== HSPA14 – Heat shock 70 kDa protein 14, Bos taurus [Q2YDD0] ==

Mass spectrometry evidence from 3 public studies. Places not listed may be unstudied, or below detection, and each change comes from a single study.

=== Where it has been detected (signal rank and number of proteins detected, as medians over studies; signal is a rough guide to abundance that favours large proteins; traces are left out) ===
  MDBK cells; rank 1100 of 3100 (1 study)
  MDBK cells (Bos taurus with Caprine alphaherpesvirus 1); rank 1100 of 3100 (1 study)
  granulosa cells; rank 1700 of 4100 (1 study)
  myoblasts; rank 2700 of 4800 (1 study)

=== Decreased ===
  conventional differentiation medium vs undifferentiated myoblasts in myoblast medium [primary bovine myoblast lines derived from skeletal muscle and expanded in culture]: 1.5× (n=2)